Title: Bordetella pertussis gabD, Succinate-semialdehyde dehydrogenase [NADP+]

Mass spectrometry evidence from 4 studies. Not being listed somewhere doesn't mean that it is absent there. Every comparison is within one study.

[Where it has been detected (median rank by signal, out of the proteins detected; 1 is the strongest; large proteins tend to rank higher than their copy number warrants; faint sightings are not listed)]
cultured cells  no. 920 of 1900 (2 studies, 830 to 1000)

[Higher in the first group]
Bordetella pertussis Tohama I cultured in Steiner-Scholte medium; hfq deletion vs wild type, both in iron-depleted medium: 1.9× (n=4)
Bordetella pertussis Tohama I cultured in Steiner-Scholte medium; iron-depleted vs iron-replete medium, hfq mutant: quantified only in hfq mutant iron-depleted (n=4)
Bordetella pertussis Tohama I cells grown in Stainer-Scholte medium; 50 mM MgSO4 modulating conditions vs non-modulating conditions, in wild type: 1.8× (n=5)

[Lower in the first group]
Bordetella pertussis Tohama I cells from batch bioreactor cultures in chemically defined Stainer-Scholte-derived medium; 18 h 45 min vs 12 h of batch culture: 1.8× (n=3)